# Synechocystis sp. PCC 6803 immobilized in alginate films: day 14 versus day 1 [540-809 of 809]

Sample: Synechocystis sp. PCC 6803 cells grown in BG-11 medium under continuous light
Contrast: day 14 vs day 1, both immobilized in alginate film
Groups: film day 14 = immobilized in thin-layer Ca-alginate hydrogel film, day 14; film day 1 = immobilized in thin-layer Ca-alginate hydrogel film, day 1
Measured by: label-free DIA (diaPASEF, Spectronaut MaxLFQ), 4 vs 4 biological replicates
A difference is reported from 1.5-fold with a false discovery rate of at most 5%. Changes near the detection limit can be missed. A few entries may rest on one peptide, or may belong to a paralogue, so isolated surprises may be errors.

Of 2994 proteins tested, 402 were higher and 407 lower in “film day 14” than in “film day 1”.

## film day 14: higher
slr0273 – Uncharacterized protein slr0273 [1.7x, 4/4 agree]
slr1616 – Slr1616 protein [1.7x, 4/4 agree]
psaF – Photosystem I reaction center subunit III [1.7x, 4/4 agree]
slr8022 – Slr8022 protein [1.7x, 4/4 agree]
slr0915 – Endonuclease [1.7x, 4/4 agree]
slr1759 – Circadian input-output histidine kinase CikA [1.7x, 4/4 agree]
sll0283 – Sll0283 protein [1.7x, 4/4 agree]
slr0593 – cAMP protein kinase regulatory chain [1.7x, 4/4 agree]
pilJ – PilJ protein [1.7x, 4/4 agree]
slr1440 – Slr1440 protein [1.7x, 4/4 agree]
slr5054 – Slr5054 protein [1.7x, 4/4 agree]
ssr2201 – Ssr2201 protein [1.7x, 4/4 agree]
slr1324 – histidine kinase [1.7x, 4/4 agree]
fur – Ferric uptake regulation protein [1.7x, 4/4 agree]
sll0925 – Uncharacterized protein sll0925 [1.7x, 4/4 agree]
slr1134 – Slr1134 protein [1.7x, 4/4 agree]
ssb – Single-stranded DNA-binding protein 1 [1.7x, 4/4 agree]
sll7050 – N-acetyltransferase domain-containing protein [1.7x, 4/4 agree]
ssr2061 – Probable glutaredoxin ssr2061 [1.6x, 4/4 agree]
slr1591 – Slr1591 protein [1.6x, 4/4 agree]
sll0827 – Sll0827 protein [1.6x, 4/4 agree]
icfA – carbonic anhydrase [1.6x, 4/4 agree]
slr5124 – Slr5124 protein [1.6x, 4/4 agree]
ilvB – Acetolactate synthase [1.6x, 4/4 agree]
hik34 – Sensor histidine kinase Hik34 [1.6x, 4/4 agree]
ackA – Acetate kinase [1.6x, 4/4 agree]
sll0982 – Uncharacterized thylakoid-associated protein sll0982 [1.6x, 4/4 agree]
cscK – Fructokinase [1.6x, 4/4 agree]
slr1034 – Thylakoid-associated single-stranded DNA-binding protein slr1034 [1.6x, 4/4 agree]
nnr – Bifunctional NAD(P)H-hydrate repair enzyme Nnr [1.6x, 4/4 agree]
sll0174 – Sll0174 protein [1.6x, 4/4 agree]
sll0364 – Sll0364 protein [1.6x, 4/4 agree]
slr1071 – Slr1071 protein [1.6x, 4/4 agree]
sll1692 – Sll1692 protein [1.6x, 4/4 agree]
phb – Prohibitin [1.6x, 4/4 agree]
slr1681 – Slr1681 protein [1.6x, 4/4 agree]
slr1592 – Uncharacterized RNA pseudouridine synthase slr1592 [1.6x, 4/4 agree]
sll8034 – 2-nitropropane dioxygenase [1.6x, 4/4 agree]
ssr6048 – Ssr6048 protein [1.6x, 4/4 agree]
sll0103 – Uncharacterized protein sll0103 [1.6x, 4/4 agree]
glpD – Glycerol-3-phosphate dehydrogenase [1.6x, 4/4 agree]
sll0787 – Uncharacterized protein sll0787 [1.6x, 4/4 agree]
argF – Ornithine carbamoyltransferase [1.6x, 4/4 agree]
slr1968 – Slr1968 protein [1.6x, 4/4 agree]
sll0395 – phosphoglycerate mutase (2,3-diphosphoglycerate-dependent) [1.6x, 4/4 agree]
slr1116 – Slr1116 protein [1.6x, 4/4 agree]
sll1054 – Sll1054 protein [1.6x, 4/4 agree]
slr1768 – Slr1768 protein [1.6x, 4/4 agree]
slr0318 – Slr0318 protein [1.6x, 4/4 agree]
sll5107 – Cytidine deaminase [1.6x, 4/4 agree]
sll1461 – Sll1461 protein [1.6x, 4/4 agree]
slr8030 – Slr8030 protein [1.6x, 4/4 agree]
sll1658 – Sll1658 protein [1.6x, 4/4 agree]
sll0094 – histidine kinase [1.6x, 4/4 agree]
sll1515 – Sll1515 protein [1.6x, 4/4 agree]
slr1908 – Slr1908 protein [1.6x, 4/4 agree]
sll7077 – Sll7077 protein [1.6x, 4/4 agree]
slr1535 – Slr1535 protein [1.6x, 4/4 agree]
slr0211 – Slr0211 protein [1.6x, 4/4 agree]
ssr0761 – Uncharacterized protein ssr0761 [1.6x, 4/4 agree]
sll0508 – Sll0508 protein [1.6x, 4/4 agree]
sll1697 – Thylakoid-associated protein sll1697 [1.6x, 4/4 agree]
slr0889 – Uncharacterized protein slr0889 [1.6x, 4/4 agree]
slr0431 – Slr0431 protein [1.6x, 4/4 agree]
sll0525 – Sll0525 protein [1.6x, 4/4 agree]
ssr0693 – Ssr0693 protein [1.6x, 4/4 agree]
sll1486 – Sll1486 protein [1.6x, 4/4 agree]
slr0207 – gluconokinase [1.6x, 4/4 agree]
ribH – 6,7-dimethyl-8-ribityllumazine synthase [1.6x, 4/4 agree]
ddh – 2-hydroxyaciddehydrogenase [1.6x, 4/4 agree]
sll0586 – Sll0586 protein [1.6x, 4/4 agree]
slr1963 – Orange carotenoid-binding protein [1.6x, 4/4 agree]
phaB – Acetoacetyl-CoA reductase [1.6x, 4/4 agree]
sll0023 – Sll0023 protein [1.6x, 4/4 agree]
sll1939 – Sll1939 protein [1.6x, 4/4 agree]
slr1926 – Slr1926 protein [1.6x, 4/4 agree]
slr0049 – Carboxyaminopropylagmatine dehydrogenase [1.6x, 4/4 agree]
slr1070 – Slr1070 protein [1.6x, 4/4 agree]
slr0822 – Cation-transporting ATPase E1-E2 ATPase [1.6x, 4/4 agree]
sll0997 – Probable thylakoid lumen protein sll0997 [1.6x, 4/4 agree]
fbp – Fructose-1,6-bisphosphatase class 1 [1.6x, 4/4 agree]
sll0185 – Sll0185 protein [1.6x, 4/4 agree]
slr0852 – Slr0852 protein [1.6x, 4/4 agree]
sll5034 – Sll5034 protein [1.6x, 4/4 agree]
slr0038 – Slr0038 protein [1.6x, 4/4 agree]
sll0267 – Sll0267 protein [1.6x, 4/4 agree]
slr0960 – Slr0960 protein [1.6x, 4/4 agree]
sll1296 – histidine kinase [1.6x, 4/4 agree]
sll1671 – Sll1671 protein [1.6x, 4/4 agree]
ggpS – Glucosylglycerol-phosphate synthase [1.6x, 4/4 agree]
fraH – Heterocyst to vegetative cell connection protein [1.6x, 4/4 agree]
sll7034 – Sll7034 protein [1.6x, 4/4 agree]
slr0489 – Slr0489 protein [1.6x, 4/4 agree]
slr1776 – High affinity sulfate transporter [1.5x, 4/4 agree]
slr1378 – Slr1378 protein [1.5x, 4/4 agree]
slr1087 – Slr1087 protein [1.5x, 4/4 agree]
slr6034 – Cytidine deaminase [1.5x, 4/4 agree]
slr1920 – Slr1920 protein [1.5x, 4/4 agree]
sll1374 – Uncharacterized symporter sll1374 [1.5x, 4/4 agree]
sucD – Succinyl-CoA synthetase [1.5x, 4/4 agree]
slr0697 – Slr0697 protein [1.5x, 4/4 agree]
slr0337 – Slr0337 protein [1.5x, 4/4 agree]
nrdR – Transcriptional repressor NrdR [1.5x, 4/4 agree]
slr5078 – Slr5078 protein [1.5x, 4/4 agree]
slr0605 – Slr0605 protein [1.5x, 4/4 agree]
slr0664 – Slr0664 protein [1.5x, 4/4 agree]
psbQ – CyanoQ [1.5x, 4/4 agree]
ama – N-acyl-L-amino acid amidohydrolase [1.5x, 4/4 agree]
sll0444 – Sll0444 protein [1.5x, 4/4 agree]
slr1201 – Slr1201 protein [1.5x, 4/4 agree]
sll0242 – Sll0242 protein [1.5x, 4/4 agree]
sll1254 – UPF0053 protein sll1254 [1.5x, 4/4 agree]
hoxF – Hydrogenase subunit [1.5x, 4/4 agree]
sll1898 – Sll1898 protein [1.5x, 4/4 agree]
slr1944 – Slr1944 protein [1.5x, 4/4 agree]
sll0608 – Ycf49-like protein [1.5x, 4/4 agree]
ctaD – Cytochrome c oxidase subunit 1 [1.5x, 4/4 agree]
psaA – Photosystem I P700 chlorophyll a apoprotein A1 [1.5x, 4/4 agree]
slr2084 – Slr2084 protein [1.5x, 4/4 agree]
sll0658 – Sll0658 protein [1.5x, 4/4 agree]
sll5128 – Uncharacterized protein [1.5x, 4/4 agree]
slr0729 – Thylakoid-associated protein slr0729 [1.5x, 4/4 agree]
slr0455 – Slr0455 protein [1.5x, 4/4 agree]
slr1534 – Putative carboxypeptidase slr1534 [1.5x, 4/4 agree]
sll0355 – Uncharacterized transporter sll0355 [1.5x, 4/4 agree]
slr6047 – Slr6047 protein [1.5x, 4/4 agree]
pxcA – Proton extrusion protein PxcA [1.5x, 4/4 agree]
psaB – Photosystem I P700 chlorophyll a apoprotein A2 [1.5x, 4/4 agree]
ssl2148 – Ssl2148 protein [1.5x, 4/4 agree]
ssr2962 – Ssr2962 protein [1.5x, 4/4 agree]
slr1117 – Slr1117 protein [1.5x, 4/4 agree]
slr0356 – Slr0356 protein [1.5x, 4/4 agree]
sll1621 – Peroxiredoxin sll1621 [1.5x, 4/4 agree]

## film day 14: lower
ntcB – Probable nitrogen assimilation transcriptional activator [1.7x, 4/4 agree]
cbiF – Precorrin methylase [1.7x, 4/4 agree]
slr1705 – Probable aspartoacylase [1.7x, 4/4 agree]
fni – Isopentenyl-diphosphate delta-isomerase [1.7x, 4/4 agree]
sll0623 – Sll0623 protein [1.7x, 4/4 agree]
bchE – Anaerobic magnesium-protoporphyrin IX monomethyl ester cyclase [1.7x, 4/4 agree]
sll1242 – Uncharacterized methyltransferase sll1242 [1.7x, 4/4 agree]
rne – Ribonuclease E [1.7x, 4/4 agree]
slr0924 – Slr0924 protein [1.7x, 4/4 agree]
ddpX – D-alanyl-D-alanine dipeptidase [1.7x, 4/4 agree]
sll7069 – Sll7069 protein [1.7x, 4/4 agree]
ssr0109 – Ssr0109 protein [1.7x, 4/4 agree]
pyk2 – Pyruvate kinase 2 [1.7x, 4/4 agree]
sll1942 – Sll1942 protein [1.7x, 4/4 agree]
slr0021 – Putative protease slr0021 [1.7x, 4/4 agree]
ccaA – Carbonic anhydrase [1.7x, 4/4 agree]
tsaE – tRNA threonylcarbamoyladenosine biosynthesis protein TsaE [1.7x, 4/4 agree]
smc – Chromosome partition protein Smc [1.7x, 4/4 agree]
sll1686 – Sll1686 protein [1.7x, 4/4 agree]
slr6011 – Slr6011 protein [1.7x, 4/4 agree]
slr1343 – Slr1343 protein [1.7x, 4/4 agree]
rpsK – Small ribosomal subunit protein uS11 [1.7x, 4/4 agree]
rpsQ – Small ribosomal subunit protein uS17 [1.7x, 4/4 agree]
ssl0483 – Ssl0483 protein [1.7x, 4/4 agree]
sll1455 – Sll1455 protein [1.7x, 4/4 agree]
sll0547 – Sll0547 protein [1.7x, 4/4 agree]
sll5033 – Sll5033 protein [1.7x, 4/4 agree]
slr1557 – Slr1557 protein [1.7x, 4/4 agree]
slr0061 – Slr0061 protein [1.7x, 4/4 agree]
slr1052 – Slr1052 protein [1.7x, 4/4 agree]
rpoC1 – DNA-directed RNA polymerase subunit gamma [1.6x, 4/4 agree]
slr1299 – UDP-glucose 6-dehydrogenase [1.6x, 4/4 agree]
dnaA – Chromosomal replication initiator protein DnaA [1.6x, 4/4 agree]
sll0812 – Sll0812 protein [1.6x, 4/4 agree]
ctpA – Carboxyl-terminal-processing protease [1.6x, 4/4 agree]
slr0923 – Probable small ribosomal subunit protein cS23 [1.6x, 4/4 agree]
dapL – LL-diaminopimelate aminotransferase [1.6x, 4/4 agree]
rpmG – Large ribosomal subunit protein bL33 [1.6x, 4/4 agree]
sll1702 – Ycf51-like protein [1.6x, 4/4 agree]
sll1353 – Circadian input-output histidine kinase CikA [1.6x, 4/4 agree]
ureG – Urease accessory protein UreG [1.6x, 4/4 agree]
slr0351 – Slr0351 protein [1.6x, 4/4 agree]
slr0022 – Slr0022 protein [1.6x, 4/4 agree]
slr1906 – Slr1906 protein [1.6x, 4/4 agree]
sll0672 – Cation-transporting ATPase E1-E2 ATPase [1.6x, 4/4 agree]
birA – Biotin [acetyl-CoA-carboxylase] ligase [1.6x, 4/4 agree]
slr0358 – Slr0358 protein [1.6x, 4/4 agree]
rplC – Large ribosomal subunit protein uL3 [1.6x, 4/4 agree]
ssr3304 – Ssr3304 protein [1.6x, 4/4 agree]
dnaJ2 – Chaperone protein DnaJ 2 [1.6x, 4/4 agree]
ftrC – Ferredoxin-thioredoxin reductase, catalytic chain [1.6x, 4/4 agree]
ymxG – Processing protease [1.6x, 4/4 agree]
rnz – Ribonuclease Z [1.6x, 4/4 agree]
sll1582 – Sll1582 protein [1.6x, 4/4 agree]
slr1950 – Cation-transporting ATPase E1-E2 ATPase [1.6x, 4/4 agree]
rnc1 – Ribonuclease 3 1 [1.6x, 4/4 agree]
slr6097 – Type I site-specific deoxyribonuclease [1.6x, 4/4 agree]
ssr3122 – Uncharacterized protein ssr3122 [1.6x, 4/4 agree]
dfa2 – Putative diflavin flavoprotein A 2 [1.6x, 4/4 agree]
sll1202 – Sll1202 protein [1.6x, 4/4 agree]
sll1528 – Sll1528 protein [1.6x, 4/4 agree]
slr1584 – OmpR subfamily [1.6x, 4/4 agree]
slr0303 – Slr0303 protein [1.6x, 4/4 agree]
slr0613 – Slr0613 protein [1.6x, 4/4 agree]
hemB – Delta-aminolevulinic acid dehydratase [1.6x, 4/4 agree]
sll0284 – Sll0284 protein [1.6x, 4/4 agree]
nusA – Transcription termination/antitermination protein NusA [1.6x, 4/4 agree]
slr0418 – Slr0418 protein [1.6x, 4/4 agree]
gspD – General secretion pathway protein D [1.6x, 4/4 agree]
slr1737 – Slr1737 protein [1.6x, 4/4 agree]
slr1243 – Slr1243 protein [1.6x, 4/4 agree]
arcC – Carbamate kinase [1.6x, 4/4 agree]
panC/cmk – Bifunctional pantoate ligase/cytidylate kinase [1.6x, 4/4 agree]
dxr – 1-deoxy-D-xylulose 5-phosphate reductoisomerase [1.6x, 4/4 agree]
slr7026 – Uncharacterized protein [1.6x, 4/4 agree]
bchB – Protochlorophillide reductase 57 kD subunit [1.6x, 4/4 agree]
cmpR – HTH-type transcriptional activator CmpR [1.6x, 4/4 agree]
slr2141 – Methylenetetrahydrofolate reductase [1.6x, 4/4 agree]
slr1862 – Slr1862 protein [1.6x, 4/4 agree]
sll0825 – CC-adding tRNA nucleotidyltransferase [1.6x, 4/4 agree]
slr1599 – Slr1599 protein [1.6x, 4/4 agree]
rpoC2 – DNA-directed RNA polymerase subunit beta' [1.6x, 4/4 agree]
slr1900 – Slr1900 protein [1.6x, 4/4 agree]
slr6096 – Slr6096 protein [1.6x, 4/4 agree]
rpmC – Large ribosomal subunit protein uL29 [1.6x, 4/4 agree]
hemN – Oxygen-independent coproporphyrinogen III oxidase [1.6x, 4/4 agree]
sll1738 – Sll1738 protein [1.6x, 4/4 agree]
hslO – 33 kDa chaperonin [1.6x, 4/4 agree]
ape2 – Aminopeptidase N [1.6x, 4/4 agree]
cbbS – Ribulose bisphosphate carboxylase small subunit [1.6x, 4/4 agree]
ispH – 4-hydroxy-3-methylbut-2-enyl diphosphate reductase [1.6x, 4/4 agree]
nrtB – Nitrate import permease protein NrtB [1.6x, 4/4 agree]
sll0685 – Sll0685 protein [1.6x, 4/4 agree]
fabF – 3-oxoacyl-[acyl-carrier-protein] synthase 2 [1.6x, 4/4 agree]
sll0024 – Sll0024 protein [1.6x, 4/4 agree]
murE – UDP-N-acetylmuramoyl-L-alanyl-D-glutamate--2,6-diaminopimelate ligase [1.6x, 4/4 agree]
slr0250 – Slr0250 protein [1.6x, 4/4 agree]
ycf40 – Ycf40 protein [1.6x, 4/4 agree]
moaC/mobA – Molybdenum cofactor biosynthesis bifunctional protein [1.6x, 4/4 agree]
zam – Acetazolamide conferring resistance protein zam [1.6x, 4/4 agree]
slr1816 – Slr1816 protein [1.6x, 4/4 agree]
slr1474 – Slr1474 protein [1.6x, 4/4 agree]
nrtC – Nitrate import ATP-binding protein NrtC [1.6x, 4/4 agree]
sll1318 – Sll1318 protein [1.5x, 4/4 agree]
ilvC – Ketol-acid reductoisomerase (NADP(+)) [1.5x, 4/4 agree]
crtX – Zeaxanthin glucosyl transferase [1.5x, 4/4 agree]
slr1240 – Slr1240 protein [1.5x, 4/4 agree]
slr0338 – Slr0338 protein [1.5x, 4/4 agree]
clpB1 – Chaperone protein ClpB 1 [1.5x, 4/4 agree]
slr0193 – RNA-binding protein [1.5x, 4/4 agree]
rfbB – UDP-glucuronate decarboxylase [1.5x, 4/4 agree]
sigA – RNA polymerase sigma factor SigA [1.5x, 4/4 agree]
sll0872 – Sll0872 protein [1.5x, 4/4 agree]
slr1053 – Slr1053 protein [1.5x, 4/4 agree]
rcp1 – Response regulator Rcp1 [1.5x, 4/4 agree]
slr1251 – Peptidyl-prolyl cis-trans isomerase slr1251 [1.5x, 4/4 agree]
sll0208 – Aldehyde decarbonylase [1.5x, 4/4 agree]
sll1178 – Uncharacterized protein sll1178 [1.5x, 4/4 agree]
slr1019 – Uncharacterized isomerase slr1019 [1.5x, 4/4 agree]
panD – Aspartate 1-decarboxylase [1.5x, 4/4 agree]
lipA1 – Lipoyl synthase 1 [1.5x, 4/4 agree]
purA – Adenylosuccinate synthetase [1.5x, 4/4 agree]
slr0110 – Slr0110 protein [1.5x, 4/4 agree]
sat – Sulfate adenylyltransferase [1.5x, 4/4 agree]
rplA – Large ribosomal subunit protein uL1 [1.5x, 4/4 agree]
slr0552 – Slr0552 protein [1.5x, 4/4 agree]
hemE – Uroporphyrinogen decarboxylase [1.5x, 4/4 agree]
cysH – Phosphoadenosine 5'-phosphosulfate reductase [1.5x, 4/4 agree]
rpsN – Small ribosomal subunit protein uS14 [1.5x, 4/4 agree]
slr0251 – ABC transporter [1.5x, 4/4 agree]
slr0864 – ABC transporter [1.5x, 4/4 agree]
hisS – Histidine--tRNA ligase [1.5x, 4/4 agree]
rpmB – Large ribosomal subunit protein bL28 [1.5x, 4/4 agree]
sll1632 – Sll1632 protein [1.5x, 4/4 agree]
infC – Translation initiation factor IF-3 [1.5x, 4/4 agree]
ruvC – Crossover junction endodeoxyribonuclease RuvC [1.5x, 4/4 agree]
slr0421 – Slr0421 protein [1.5x, 4/4 agree]